## ALDH9A1, 4-trimethylaminobutyraldehyde dehydrogenase, Homo sapiens [P49189] (entries 1 to 243 of 1219)

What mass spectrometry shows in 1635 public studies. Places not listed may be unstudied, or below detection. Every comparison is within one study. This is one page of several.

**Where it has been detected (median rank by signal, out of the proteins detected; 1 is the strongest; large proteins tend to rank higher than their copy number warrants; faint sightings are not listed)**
• mammary xenograft tumor (Homo sapiens with Mus musculus): rank 29 of 8100 (1 study)
• prostate tumor orthograft (Homo sapiens with Mus musculus): rank 61 of 3000 (1 study)
• differentiated neurons: rank 69 of 3200 (1 study)
• retinal pigment epithelium: rank 110 of 7100 (1 study)
• kidney tubulointerstitium: rank 130 of 6800 (1 study)
• adipocytes: rank 100 of 3700 (2 studies, 82 to 120)
• iPSC-derived retinal pigment epithelium: rank 150 of 7600 (1 study)
• skin tumor: rank 110 of 3500 (2 studies, 45 to 170)
• retina: rank 130 of 4100 (2 studies, 56 to 200)
• SW1463 cells: rank 200 of 8600 (1 study)
• CD4+CCR6+ T cells: rank 170 of 5000 (1 study)
• primary hepatocytes: rank 180 of 4900 (3 studies, 160 to 270)
• pericytes: rank 220 of 6500 (1 study)
• pancreatic neuroendocrine neoplasm: rank 240 of 7000 (1 study)
• liver spheroids: rank 180 of 3700 (2 studies, 140 to 210)
• liver: rank 200 of 4700 (21 studies, middle half 170 to 230)
• tumor: rank 230 of 6200 (1 study)
• anterior lens capsule: rank 220 of 5500 (1 study)
• kidney tubules: rank 210 of 5000 (1 study)
• synovial fibroblasts: rank 230 of 6000 (1 study)
• synovial membrane: rank 250 of 7000 (1 study)
• olfactory bulb: rank 170 of 3000 (2 studies, 160 to 180)
• thyroid gland: rank 190 of 4000 (3 studies, 150 to 220)
• nasal epithelium ALI culture (Homo sapiens with Severe acute respiratory syndrome coronavirus 2): rank 200 of 4300 (1 study)
• naive T cells: rank 230 of 5400 (1 study)
• pleura: rank 230 of 5500 (1 study)
• memory T cells: rank 240 of 5500 (1 study)
• adrenal gland: rank 260 of 6300 (3 studies, 170 to 310)
• breast lobules: rank 100 of 900 (1 study)
• colon goblet cells: rank 280 of 6800 (1 study)
• nasal epithelium ALI culture: rank 220 of 4300 (1 study)
• pancreatic β-like cell spheroids: rank 170 of 2400 (1 study)
• LX-2 cells: rank 300 of 7300 (2 studies, 190 to 410)
• testis: rank 220 of 3900 (2 studies, 140 to 300)
• brain: rank 250 of 4700 (5 studies, 180 to 540)
• white matter: rank 190 of 2600 (5 studies, 180 to 240)
• Ewing sarcoma xenograft tumors (Homo sapiens with Mus musculus): rank 280 of 5600 (1 study)
• honeycomb cyst airway: rank 220 of 3500 (1 study)
• brainstem: rank 240 of 4000 (1 study)
• adipose tissue mast cells: rank 210 of 3000 (1 study)
• hepatocytes: rank 230 of 3500 (7 studies, 160 to 290)
• jejunal enterocytes: rank 300 of 6200 (1 study)
• CHME3 cells: rank 240 of 3800 (1 study)
• BT-474 cells: rank 300 of 5800 (4 studies, 150 to 580)
• cervical squamous cell carcinoma cells: rank 310 of 6300 (1 study)
• medulla oblongata: rank 210 of 2900 (1 study)
• brown adipocytes: rank 220 of 3100 (1 study)
• lung airway cells: rank 150 of 1500 (1 study)
• chronic lymphocytic leukemia cells: rank 250 of 3800 (3 studies, 180 to 250)
• choroid plexus organoids: rank 320 of 6300 (1 study)
• kidney: rank 210 of 2700 (10 studies, middle half 160 to 260)
• myospheres: rank 200 of 2500 (1 study)
• occipital artery: rank 260 of 4200 (1 study)
• SGBS preadipocytes: rank 210 of 2600 (1 study)
• substantia nigra: rank 230 of 3200 (4 studies, 190 to 340)
• hepatocyte spheroids: rank 230 of 3200 (3 studies, 190 to 360)
• entorhinal cortex: rank 290 of 4800 (1 study)
• visceral adipose tissue: rank 200 of 2300 (3 studies, 100 to 520)
• thoracic aorta: rank 340 of 6800 (1 study)
• naive B cells: rank 240 of 3300 (2 studies)
• prostate: rank 210 of 2500 (5 studies, 180 to 280)
• pericytes (Homo sapiens with Human immunodeficiency virus 1 with Severe acute respiratory syndrome coronavirus 2): rank 340 of 6500 (1 study)
• pericytes (Homo sapiens with Severe acute respiratory syndrome coronavirus 2): rank 340 of 6500 (1 study)
• prostate cancer organoids: rank 360 of 7100 (1 study)
• UPMD2 cells: rank 240 of 3200 (1 study)
• hippocampus: rank 280 of 4100 (4 studies, 240 to 560)
• exocrine pancreas parenchyma: rank 220 of 2500 (1 study)
• oocytes: rank 190 of 1900 (1 study)
• perirhinal cortex: rank 310 of 4900 (1 study)
• LNCaP AI cells: rank 360 of 6700 (1 study)
• mesangial cells: rank 370 of 6800 (1 study)
• iris: rank 240 of 2800 (1 study)
• OE19 cells: rank 260 of 3200 (1 study)
• B cells: rank 240 of 2900 (3 studies, 89 to 510)
• TT cells: rank 410 of 8100 (1 study)
• pancreatic islets: rank 310 of 4700 (3 studies, 240 to 380)
• exocrine pancreas: rank 350 of 5800 (2 studies, 320 to 380)
• tubulointerstitium: rank 160 of 1300 (1 study)
• cerebellum: rank 280 of 3700 (5 studies, 220 to 540)
• temporal artery: rank 300 of 4200 (1 study)
• small airway: rank 240 of 2600 (1 study)
• 92-1 cells: rank 250 of 2900 (1 study)
• spleen: rank 270 of 3200 (1 study)
• thyroid: rank 210 of 1900 (3 studies, 200 to 250)
• sweat: rank 140 of 920 (2 studies, 140 to 150)
• differentiated neural progenitor cells: rank 370 of 5900 (1 study)
• jejunal mucosa: rank 380 of 6400 (1 study)
• CD3+ T cells: rank 270 of 3100 (1 study)
• dermal interstitial fluid: rank 170 of 1300 (1 study)
• 2-cell embryo: rank 380 of 6100 (1 study)
• breast tumor: rank 280 of 3200 (9 studies, middle half 240 to 290)
• right atrium: rank 360 of 5200 (2 studies)
• stem cell-derived cardiomyocyte aggregates: rank 310 of 4000 (1 study)
• skin mast cells: rank 270 of 2900 (1 study)
• sperm: rank 260 of 2600 (9 studies, middle half 230 to 370)
• pancreas: rank 300 of 3600 (6 studies, 160 to 380)
• air-liquid interface bronchial epithelial cultures (Homo sapiens with Rhinovirus C): rank 220 of 1900 (1 study)
• OPM-2 cells: rank 460 of 8100 (1 study)
• left atrium: rank 370 of 5300 (1 study)
• oral squamous cell carcinoma tissue: rank 210 of 1700 (1 study)
• left ventricle: rank 360 of 5000 (5 studies, 310 to 480)
• glioblastoma tumor: rank 290 of 3100 (1 study)
• cerebral cortex: rank 380 of 5500 (5 studies, 180 to 480)
• dorsolateral prefrontal cortex: rank 280 of 2800 (1 study)
• medulloblastoma tumor: rank 480 of 8300 (1 study)
• patient-derived tumoroids: rank 430 of 6600 (1 study)
• melanoma: rank 450 of 7300 (3 studies, 320 to 520)
• medulloblastoma: rank 460 of 7700 (2 studies, 460 to 470)
• renal proximal tubular epithelial cells: rank 460 of 7500 (1 study)
• LNCaP cells: rank 370 of 5000 (8 studies, middle half 340 to 420)
• cholangiocytes: rank 460 of 7500 (1 study)
• SEM cells: rank 480 of 8100 (1 study)
• CD34+ hematopoietic stem/progenitor cells: rank 440 of 7000 (1 study)
• renal proximal tubular epithelial cells (Homo sapiens with BK polyomavirus): rank 470 of 7500 (1 study)
• gingival fibroblasts (Homo sapiens with Human alphaherpesvirus 1): rank 390 of 5200 (1 study)
• cortical organoids: rank 380 of 4900 (4 studies, 260 to 860)
• lung tumor: rank 370 of 4700 (5 studies, 340 to 940)
• LP-1 cells: rank 500 of 8100 (1 study)
• CA1 region of hippocampus: rank 400 of 5300 (1 study)
• ovarian carcinoma: rank 360 of 4400 (1 study)
• mammary epithelial and breast cancer cell lines: rank 360 of 4300 (1 study)
• dentate gyrus: rank 390 of 4900 (1 study)
• meningioma: rank 180 of 1100 (3 studies, 150 to 280)
• subcutaneous adipose tissue: rank 310 of 3100 (4 studies, 76 to 530)
• high-grade glioma: rank 340 of 3500 (2 studies, 320 to 360)
• HaCaT cells (Homo sapiens with Human alphaherpesvirus 1): rank 430 of 5800 (1 study)
• IMR-90 cells: rank 490 of 7500 (1 study)
• peripheral blood mononuclear cells: rank 440 of 5900 (5 studies, 70 to 580)
• esophagus: rank 300 of 2800 (6 studies, 76 to 1100)
• upper respiratory tract swabs (Homo sapiens with Severe acute respiratory syndrome coronavirus 2): rank 200 of 1200 (1 study)
• HepaRG cells: rank 270 of 2200 (3 studies, 190 to 320)
• bone marrow plasma cells: rank 410 of 4900 (2 studies, 180 to 640)
• dermis: rank 280 of 2300 (3 studies, 240 to 370)
• articular chondrocytes: rank 500 of 7200 (1 study)
• HFFF-TERT fibroblasts (Homo sapiens with Human betaherpesvirus 5): rank 490 of 7000 (2 studies, 340 to 630)
• breast milk: rank 130 of 460 (1 study)
• esophageal epithelium: rank 300 of 2500 (1 study)
• rectal cancer: rank 370 of 4000 (1 study)
• left atrial appendage: rank 280 of 2200 (1 study)
• T47D cells: rank 390 of 4300 (8 studies, middle half 290 to 420)
• breast: rank 280 of 2300 (6 studies, 230 to 370)
• alveoli: rank 220 of 1400 (1 study)
• OCI-Ly1 cells: rank 530 of 7900 (1 study)
• germinal vesicle oocytes: rank 460 of 6000 (1 study)
• conventional CD4+ T cells: rank 330 of 3000 (1 study)
• frontal cortex: rank 360 of 3500 (6 studies, 160 to 560)
• pancreatic stroma: rank 270 of 2000 (1 study)
• HEK293A cells: rank 400 of 4400 (1 study)
• nasal mucosa: rank 300 of 2400 (2 studies, 260 to 330)
• valve interstitial cells: rank 530 of 7600 (1 study)
• ovarian tumor: rank 520 of 7300 (3 studies, 270 to 720)
• MRC-5 cells (Homo sapiens with Simian adenovirus Y25 with Severe acute respiratory syndrome coronavirus 2): rank 470 of 5900 (1 study)
• NB1 cells: rank 560 of 8300 (2 studies, 520 to 600)
• hippocampal graft (Homo sapiens with Mus musculus): rank 540 of 7600 (1 study)
• Merkel cell carcinoma xenograft tumor (Homo sapiens with Mus musculus): rank 640 of 11000 (1 study)
• Tig120 fibroblasts: rank 370 of 3500 (1 study)
• K029A cells: rank 510 of 6600 (1 study)
• cartilage chondrocytes: rank 350 of 3100 (1 study)
• THP-1 macrophages (Homo sapiens with Vaccinia virus): rank 540 of 7200 (1 study)
• fibroblastic foci: rank 280 of 2000 (2 studies, 250 to 310)
• A673 cells: rank 490 of 5900 (2 studies, 440 to 540)
• RPMI-8226 cells: rank 500 of 6200 (2 studies, 470 to 530)
• bile: rank 290 of 2000 (2 studies, 280 to 300)
• epidermal keratinocytes: rank 320 of 2500 (2 studies, 230 to 410)
• heart left ventricle: rank 360 of 3100 (5 studies, 310 to 810)
• transplanted colon organoids: rank 440 of 4700 (1 study)
• colorectal adenoma: rank 460 of 5200 (2 studies, 410 to 510)
• regulatory T cells: rank 360 of 3100 (1 study)
• soleus muscle: rank 440 of 4700 (2 studies, 270 to 610)
• HCC1937 cells: rank 410 of 4100 (1 study)
• Ewing sarcoma cells: rank 560 of 7300 (1 study)
• gingival crevicular fluid (Homo sapiens with microbial community): rank 320 of 2500 (1 study)
• pancreatic duct-like organoids: rank 470 of 5200 (2 studies, 350 to 580)
• BJ-5ta cells: rank 530 of 6400 (1 study)
• epidermis of skin equivalent: rank 400 of 3700 (1 study)
• JeKo-1 cells: rank 490 of 5500 (1 study)
• LS1034 cells: rank 590 of 7900 (1 study)
• 22Rv1 cells: rank 470 of 5000 (8 studies, middle half 340 to 570)
• iPSC-derived macrophages: rank 450 of 4500 (4 studies, 330 to 730)
• skeletal muscle myotubes: rank 390 of 3400 (2 studies, 300 to 470)
• testicular peritubular cells: rank 340 of 2600 (2 studies, 260 to 420)
• olfactory mucosa: rank 390 of 3300 (1 study)
• MDA-MB-231-LM2 cells: rank 500 of 5600 (1 study)
• lymph node perfusate: rank 260 of 1500 (1 study)
• amygdala: rank 280 of 1700 (1 study)
• UPMM3 cells: rank 380 of 3200 (1 study)
• NCI-H1975 cells: rank 500 of 5500 (2 studies, 360 to 650)
• neural stem cells: rank 620 of 8400 (2 studies, 380 to 860)
• NCI-H660 cells: rank 660 of 9500 (1 study)
• Purkinje cells: rank 400 of 3400 (1 study)
• skin organoid epidermis: rank 570 of 7100 (1 study)
• mature scar: rank 260 of 1400 (1 study)
• dental pulp: rank 200 of 870 (1 study)
• premotor cortex: rank 420 of 3700 (1 study)
• KM12C cells: rank 560 of 6800 (1 study)
• glomeruli: rank 240 of 1200 (4 studies, 160 to 290)
• QBI-293 cells: rank 570 of 7000 (1 study)
• liver metastasis: rank 580 of 7000 (1 study)
• iPSC-derived astrocytes: rank 580 of 6800 (4 studies, 310 to 710)
• iPSC-derived microglia: rank 480 of 4800 (4 studies, 390 to 600)
• stratum corneum: rank 420 of 3500 (1 study)
• small intestine epithelium: rank 210 of 890 (1 study)
• MEL202 R625G-DEG cells: rank 620 of 7900 (1 study)
• HEK293 Flp-In cells: rank 650 of 8400 (1 study)
• 293T cells (Homo sapiens with Severe acute respiratory syndrome coronavirus 2): rank 610 of 7600 (1 study)
• SK-N-SH cells (Homo sapiens with Severe acute respiratory syndrome coronavirus 2): rank 480 of 4600 (1 study)
• uterine fluid: rank 350 of 2400 (1 study)
• meninges: rank 380 of 2800 (2 studies, 200 to 550)
• kidney cortex: rank 400 of 3100 (3 studies, 130 to 400)
• epithelium overlying fibroblastic foci: rank 360 of 2500 (1 study)
• SNU-423 cells: rank 580 of 6600 (1 study)
• UPMM2 cells: rank 390 of 3000 (1 study)
• DKFZ-BT66 cells: rank 550 of 5700 (1 study)
• KBM-7 cells: rank 630 of 7500 (1 study)
• olfactory neuroepithelial cells: rank 390 of 2900 (1 study)
• SaOS-2 cells: rank 530 of 5400 (2 studies, 480 to 590)
• adrenal medulla: rank 360 of 2400 (1 study)
• NALM-6 cells: rank 660 of 8100 (1 study)
• gastric tumor tissue immune cells: rank 290 of 1600 (1 study)
• blood: rank 340 of 2200 (2 studies, 310 to 370)
• MM.1S cells: rank 550 of 5600 (8 studies, middle half 430 to 790)
• glioblastoma: rank 430 of 3400 (8 studies, middle half 290 to 790)
• ovarian clear cell carcinoma cells: rank 570 of 6100 (1 study)
• GP2d cells: rank 580 of 6200 (1 study)
• cartilage: rank 180 of 620 (1 study)
• lung adenocarcinoma cells: rank 550 of 5600 (3 studies, 420 to 1200)
• lens: rank 220 of 880 (2 studies, 160 to 270)
• red blood cells: rank 200 of 760 (5 studies, 140 to 320)
• limbal epithelial stem cells: rank 470 of 4100 (1 study)
• intestinal organoid monolayers (Homo sapiens with microbial community): rank 590 of 6300 (1 study)
• HFFF2 cells: rank 600 of 6700 (1 study)
• pancreatic tumor: rank 530 of 5100 (4 studies, 470 to 1100)
• iPSC-derived midbrain progenitor cells: rank 600 of 6700 (1 study)
• fibroblasts (Homo sapiens with Murine respirovirus): rank 630 of 7300 (1 study)
• 293T cells: rank 540 of 5400 (2 studies, 500 to 590)
• colon: rank 490 of 4300 (9 studies, middle half 410 to 620)
• iPSC-derived astrocytes (Homo sapiens with JC polyomavirus): rank 650 of 7600 (1 study)
• lung: rank 410 of 3100 (11 studies, middle half 360 to 590)
• interventricular septum: rank 550 of 5400 (1 study)
• skin: rank 320 of 1800 (15 studies, middle half 220 to 380)
• peripheral blood leukocytes: rank 480 of 4100 (1 study)
• lymph node: rank 340 of 2000 (1 study)
• ileum: rank 450 of 3500 (1 study)